Bacillus subtilis yloC – Endoribonuclease YloC

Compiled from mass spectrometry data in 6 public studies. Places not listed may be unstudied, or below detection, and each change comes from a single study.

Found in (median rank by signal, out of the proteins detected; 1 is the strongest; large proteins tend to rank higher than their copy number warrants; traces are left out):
* spores and germinating cells [rank 650 of 1500 (1 study)]
* cultured cells [rank 890 of 1700 (3 studies, 690 to 930)]
* pellicle biofilm [rank 1100 of 2500 (1 study)]
* spores [rank 1100 of 1800 (1 study)]

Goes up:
* ymcA deletion vs wild type, late exponential phase [Bacillus subtilis 168 cells grown in LB]: 1.7× (n=4)
* ymcA deletion vs (p)ppGpp0 parent, late exponential phase [Bacillus subtilis 168 cells grown in LB]: 1.7× (n=4)